Danio rerio ppa1b, inorganic diphosphatase [Q568N9]

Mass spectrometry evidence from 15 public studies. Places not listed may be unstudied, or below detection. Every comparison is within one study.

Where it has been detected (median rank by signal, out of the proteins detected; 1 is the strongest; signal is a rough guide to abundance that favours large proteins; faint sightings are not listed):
  sperm — #350 of 4700 (1 study)
  testis — #180 of 1100 (1 study)
  endothelial cells — #290 of 2000 (1 study)
  eye — #280 of 1700 (2 studies, 240 to 320)
  larval trunk — #570 of 5700 (1 study)
  larva — #480 of 3700 (2 studies, 360 to 600)
  PAC2 cells — #630 of 6400 (1 study)
  liver — #230 of 700 (1 study)
  ventricle — #750 of 5000 (1 study)
  gut — #240 of 480 (1 study)
  atrium — #890 of 5300 (1 study)
  embryo — #390 of 1000 (2 studies, 270 to 520)
  tectum and habenula — #370 of 720 (1 study)

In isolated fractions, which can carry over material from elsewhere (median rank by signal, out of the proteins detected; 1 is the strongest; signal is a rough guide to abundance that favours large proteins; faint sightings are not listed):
  retina photoreceptors, outer segments — #290 of 1000 (1 study)
  lens, cortex — #370 of 1600 (1 study)

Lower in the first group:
  whole eyes of adult zebrafish; bbs1 knockout vs wild type: 1.6-fold (n=4)

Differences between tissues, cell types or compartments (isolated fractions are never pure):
  lens of adult wild-type AB zebrafish; lens nucleus vs lens cortex: 1.8-fold lower (n=3)